Sus scrofa FMO2, Flavin-containing monooxygenase [F1S6B6]

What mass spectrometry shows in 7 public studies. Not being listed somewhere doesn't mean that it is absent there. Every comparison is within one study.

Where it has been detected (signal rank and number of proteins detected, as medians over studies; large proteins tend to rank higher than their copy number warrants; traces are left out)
- lung	rank 240 of 2800 (2 studies, 210 to 260)
- lung lower lobe	rank 790 of 3200 (1 study)
- lung upper lobe	rank 760 of 2900 (1 study)
- lung	rank 1100 of 4200 (2 studies, 680 to 1500)
- anterior pituitary cells	rank 1600 of 6400 (1 study)
- left atrium	rank 3300 of 5200 (1 study)